# TG 16:1_18:2_22:6

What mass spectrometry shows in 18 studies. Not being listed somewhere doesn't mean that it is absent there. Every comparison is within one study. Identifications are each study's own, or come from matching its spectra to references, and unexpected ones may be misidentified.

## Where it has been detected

- liver (Mus musculus): 4 studies
- ear skin (Mus musculus): 2 studies
- blood serum (Mus musculus): 2 studies
- Angus cells (Canis lupus familiaris): 1 study
- CMT27 cells (Canis lupus familiaris): 1 study
- MIA PaCa-2 cells (Homo sapiens): 1 study
- white adipose tissue (Homo sapiens): 1 study
- adrenal gland (Mus musculus): 1 study
- brown adipose tissue (Mus musculus): 1 study
- kidney (Mus musculus): 1 study
- skeletal muscle (Mus musculus): 1 study
- small intestine (Mus musculus): 1 study
- testis (Mus musculus): 1 study
- white adipose tissue (Mus musculus): 1 study
- blood plasma (Mus musculus): 1 study
- adipose tissue (Mus musculus): 1 study
- inguinal adipose tissue (Mus musculus): 1 study
- perigonadal adipose tissue (Mus musculus): 1 study
- heart (Mus musculus): 1 study
- liver tumor (Mus musculus): 1 study
- pancreatic tumor cancer cells (Mus musculus): 1 study
- bone marrow-derived macrophages (Mus musculus): 1 study
- perigonadal white adipose tissue (Mus musculus): 1 study
- brain (Mus musculus): 1 study

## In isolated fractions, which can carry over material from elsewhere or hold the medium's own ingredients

- skeletal muscle, mitochondria (Mus musculus): 1 study
- blood plasma, lipoprotein fractions (Mus musculus): 1 study

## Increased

- bone marrow-derived macrophages from mice; LPS plus IFNγ vs untreated: 5.5× (n=4)
- liver of female fetuses of C57BL/6JRj mice at gestation day 17; maternal LPS (12 h) vs vehicle: 1.9× (n=8)
- liver of female fat-1 transgenic mice fed a high-fat diet; ethanol binge (5 g/kg, 9 h) vs saline, fat-1 mice on a high-fat diet: 1.6× (n=7)

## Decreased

- serum of adult male C57BL/6 mice; deoxycholic acid in drinking water vs plain water, both on chow diet: 2.7× (n=11)
- serum of adult male C57BL/6 mice; high-fat diet vs chow diet, both with plain water: 2.5× (n=11)
- ear skin of mice at 8 weeks of age; Spade vs wild type at 8 weeks: 1.8× (n=4)
- ear skin of mice at 10 weeks of age; Spade vs wild type at 10 weeks: 3× (n=3)
- liver of 8-10 week old male C57BL/6J mice; Fads2 knockout vs wild type: 1.8× (n=3)
- perigonadal white adipose tissue of adult mice; adipocyte-specific ATGL knockout vs control: 3.8× (n=4)